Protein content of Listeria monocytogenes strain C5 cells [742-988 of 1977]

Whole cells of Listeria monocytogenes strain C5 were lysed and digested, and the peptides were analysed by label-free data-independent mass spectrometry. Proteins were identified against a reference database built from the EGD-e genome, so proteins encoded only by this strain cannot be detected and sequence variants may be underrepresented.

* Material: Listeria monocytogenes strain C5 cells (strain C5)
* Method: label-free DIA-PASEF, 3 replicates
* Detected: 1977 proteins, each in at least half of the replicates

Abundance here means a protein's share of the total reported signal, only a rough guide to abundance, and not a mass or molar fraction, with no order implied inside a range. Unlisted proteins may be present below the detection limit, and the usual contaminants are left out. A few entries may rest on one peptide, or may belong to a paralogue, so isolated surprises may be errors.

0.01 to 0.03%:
Gene	Protein name
addA	ATP-dependent helicase/nuclease subunit A
addB	ATP-dependent helicase/deoxyribonuclease subunit B
alsS	AlsS protein
argR	Arginine repressor
aroD	3-dehydroquinate dehydratase
buk	Probable butyrate kinase
coaD	Phosphopantetheine adenylyltransferase
cutC	PF03932 family protein CutC
cydC	CydC protein
cydD	CydD protein
def	Peptide deformylase
dinG	3'-5' exonuclease DinG
divIB	Cell division protein DivIB
dltA	D-alanine--D-alanyl carrier protein ligase
dnaA	Chromosomal replication initiator protein DnaA
dnaB	Chromosome replication initiation / membrane attachment protein DnaB
dnaI	Primosome component (Helicase loader) DnaI
dxr	1-deoxy-D-xylulose 5-phosphate reductoisomerase
ecfA1	Energy-coupling factor transporter ATP-binding protein EcfA1
ecfA2	Energy-coupling factor transporter ATP-binding protein EcfA2
engB	Probable GTP-binding protein EngB
fapR	Transcription factor FapR
ftsK	DNA translocase FtsK
fumC	Fumarate hydratase class II
gcvPA	Probable glycine dehydrogenase (decarboxylating) subunit 1
gcvT	Aminomethyltransferase
hrcA	Heat-inducible transcription repressor HrcA
ilvC	Ketol-acid reductoisomerase (NADP(+))
khpA	RNA-binding protein KhpA
lepA	Elongation factor 4
lexA	LexA repressor
lmo0012	phosphomevalonate kinase
lmo0020	Lmo0020 protein
lmo0083	Lmo0083 protein
lmo0120	Lmo0120 protein
lmo0121	Lmo0121 protein
lmo0147	Lmo0147 protein
lmo0158	Lmo0158 protein
lmo0194	ABC transporter, ATP-binding protein
lmo0234	Uncharacterized PIN and TRAM-domain containing protein Lmo0234
lmo0242	Lmo0242 protein
lmo0276	Lmo0276 protein
lmo0277	Lmo0277 protein
lmo0281	Lmo0281 protein
lmo0302	Lmo0302 protein
lmo0334	Lmo0334 protein
lmo0342	Transketolase
lmo0345	Lmo0345 protein
lmo0370	Protein YjdM
lmo0375	Lmo0375 protein
lmo0377	Lmo0377 protein
lmo0406	Lmo0406 protein
lmo0436	Lmo0436 protein
lmo0439	Lmo0439 protein
lmo0441	Lmo0441 protein
lmo0483	Lmo0483 protein
lmo0535	Lmo0535 protein
lmo0575	Lmo0575 protein
lmo0579	Lmo0579 protein
lmo0581	Lmo0581 protein
lmo0584	Lmo0584 protein
lmo0593	Lmo0593 protein
lmo0607	Lmo0607 protein
lmo0617	Lmo0617 protein
lmo0619	Lmo0619 protein
lmo0654	Lmo0654 protein
lmo0685	Lmo0685 protein
lmo0719	Lmo0719 protein
lmo0773	Lmo0773 protein
lmo0781	Lmo0781 protein
lmo0787	Lmo0787 protein
lmo0825	3-hydroxy-3-methylglutaryl coenzyme A reductase
lmo0844	Lmo0844 protein
lmo0847	Lmo0847 protein
lmo0871	Lmo0871 protein
lmo0882	Lmo0882 protein
lmo0884	Coproporphyrinogen III oxidase
lmo0900	Lmo0900 protein
lmo0902	Lmo0902 protein
lmo0903	Lmo0903 protein
lmo0911	Lmo0911 protein
lmo0912	Lmo0912 protein
lmo0923	Lmo0923 protein
lmo0926	Lmo0926 protein
lmo0927	Lmo0927 protein
lmo0938	protein-tyrosine-phosphatase
lmo0942	Lmo0942 protein
lmo0950	Lmo0950 protein
lmo0952	Lmo0952 protein
lmo1005	Lmo1005 protein
lmo1009	Lmo1009 protein
lmo1010	Lmo1010 protein
lmo1013	Lmo1013 protein
lmo1023	Lmo1023 protein
lmo1059	Lmo1059 protein
lmo1066	inositol-phosphate phosphatase
lmo1079	Lmo1079 protein
lmo1091	Lmo1091 protein
lmo1229	Cell division protein ZapA
lmo1235	Aspartokinase
lmo1241	Lmo1241 protein
lmo1243	Lmo1243 protein
lmo1272	Ribosome biogenesis GTPase A
lmo1281	Lmo1281 protein
lmo1285	Lmo1285 protein
lmo1292	Lmo1292 protein
lmo1304	UPF0291 protein lmo1304
lmo1308	Lmo1308 protein
lmo1334	Lmo1334 protein
lmo1371	Dihydrolipoyl dehydrogenase
lmo1405	Glycerol uptake operon antiterminator regulatory protein
lmo1421	Quaternary amine transport ATP-binding protein
lmo1440	Lmo1440 protein
lmo1457	Putative pyruvate, phosphate dikinase regulatory protein 1
lmo1466	Lmo1466 protein
lmo1481	DNA polymerase III subunit delta
lmo1514	Replication-associated recombination protein A
lmo1515	Lmo1515 protein
lmo1521	Lmo1521 protein
lmo1535	Probable transcriptional regulatory protein lmo1535
lmo1539	Lmo1539 protein
lmo1543	Lmo1543 protein
lmo1604	Lmo1604 protein
lmo1612	Lmo1612 protein
lmo1616	Lmo1616 protein
lmo1621	Lmo1621 protein
lmo1642	Lmo1642 protein
lmo1644	Lmo1644 protein
lmo1649	Lmo1649 protein
lmo1692	Lmo1692 protein
lmo1694	Lmo1694 protein
lmo1704	Lmo1704 protein
lmo1708	Aminoglycoside N(3)-acetyltransferase
lmo1721	Lmo1721 protein
lmo1730	Lmo1730 protein
lmo1740	Lmo1740 protein
lmo1751	Uncharacterized RNA methyltransferase lmo1751
lmo1782	Lmo1782 protein
lmo1791	Lmo1791 protein
lmo1802	UPF0122 protein lmo1802
lmo1828	Lmo1828 protein
lmo1843	Pseudouridine synthase
lmo1854	Lmo1854 protein
lmo1868	Lmo1868 protein
lmo1872	Lmo1872 protein
lmo1908	Lmo1908 protein
lmo1918	Lmo1918 protein
lmo1940	asparaginase
lmo2002	Lmo2002 protein
lmo2048	Lmo2048 protein
lmo2051	endopeptidase La
lmo2126	Lmo2126 protein
lmo2132	Lmo2132 protein
lmo2149	Lmo2149 protein
lmo2151	Lmo2151 protein
lmo2156	Lmo2156 protein
lmo2208	Lmo2208 protein
lmo2232	Lmo2232 protein
lmo2247	Lmo2247 protein
lmo2259	Lmo2259 protein
lmo2297	Putative scaffolding protein
lmo2302	Lmo2302 protein
lmo2330	Lmo2330 protein
lmo2337	Lmo2337 protein
lmo2384	Lmo2384 protein
lmo2422	Lmo2422 protein
lmo2446	Lmo2446 protein
lmo2452	Lmo2452 protein
lmo2454	Lmo2454 protein
lmo2466	Lmo2466 protein
lmo2474	Nucleotide-binding protein lmo2474
lmo2486	Lmo2486 protein
lmo2491	Lmo2491 protein
lmo2514	DegV domain-containing protein lmo2514
lmo2537	UDP-N-acetylglucosamine 2-epimerase (non-hydrolyzing)
lmo2557	Lmo2557 protein
lmo2572	Lmo2572 protein
lmo2573	Zinc-type alcohol dehydrogenase-like protein
lmo2577	Lmo2577 protein
lmo2592	Lmo2592 protein
lmo2636	FAD:protein FMN transferase
lmo2646	Lmo2646 protein
lmo2658	Lmo2658 protein
lmo2665	Lmo2665 protein
lmo2668	Ascorbate-specific PTS system EIIA component
lmo2674	Lmo2674 protein
lmo2692	Lmo2692 protein
lmo2697	phosphoenolpyruvate--glycerone phosphotransferase
lmo2700	Lmo2700 protein
lmo2709	Lmo2709 protein
lmo2710	Lmo2710 protein
lmo2713	Secreted protein with 1 GW repeat
lmo2726	Lmo2726 protein
lmo2742	Lmo2742 protein
lmo2746	Lmo2746 protein
lmo2766	Lmo2766 protein
lmo2804	Lmo2804 protein
lmo2805	Lmo2805 protein
lmo2844	Lmo2844 protein
lysA	Diaminopimelate decarboxylase
menG	Demethylmenaquinone methyltransferase
metE	5-methyltetrahydropteroyltriglutamate--homocysteine methyltransferase
mfd	Transcription-repair-coupling factor
mgsA	Methylglyoxal synthase
mntR	HTH-type transcriptional regulator MntR
mogR	Motility gene repressor MogR
mraY	Phospho-N-acetylmuramoyl-pentapeptide-transferase
mrnC	Mini-ribonuclease 3
msrB	Peptide methionine sulfoxide reductase MsrB
murA2	UDP-N-acetylglucosamine 1-carboxyvinyltransferase 2
murB	UDP-N-acetylenolpyruvoylglucosamine reductase
murI	Glutamate racemase
noc	Nucleoid occlusion protein
obg	GTPase Obg
opuCC	OpuCC protein
panC	Pantothenate synthetase
pbpB	PbpB protein
pepC	Aminopeptidase C
pgdA	Peptidoglycan-N-acetylglucosamine deacetylase PgdA
plsY	Glycerol-3-phosphate acyltransferase
purC	Phosphoribosylaminoimidazole-succinocarboxamide synthase
purM	Phosphoribosylformylglycinamidine cyclo-ligase
purQ	Phosphoribosylformylglycinamidine synthase subunit PurQ
qoxA	Quinol oxidase subunit 2
qoxB	Quinol oxidase subunit 1
qoxC	Quinol oxidase subunit 3
resE	histidine kinase
rho	Transcription termination factor Rho
rlmN	Probable dual-specificity RNA methyltransferase RlmN
rnc	Ribonuclease 3
rph	Ribonuclease PH
rpoE	Probable DNA-directed RNA polymerase subunit delta
rsbU	RsbU protein
rsbX	Indirect negative regulation of sigma B dependant gene expression (Serine phosphatase)
rsmH	Ribosomal RNA small subunit methyltransferase H
secA2	Protein translocase subunit SecA 2
secY	Protein translocase subunit SecY
spx	Global transcriptional regulator Spx
srtA	Sortase A
tagH	Teichoic acids export ATP-binding protein TagH
tdk	Thymidine kinase
tgt	Queuine tRNA-ribosyltransferase
trmD	tRNA (guanine-N(1)-)-methyltransferase
trpA	Tryptophan synthase alpha chain
uvrC	UvrABC system protein C
xerD	Tyrosine recombinase XerD
zurR	Transcriptional regulator ZurR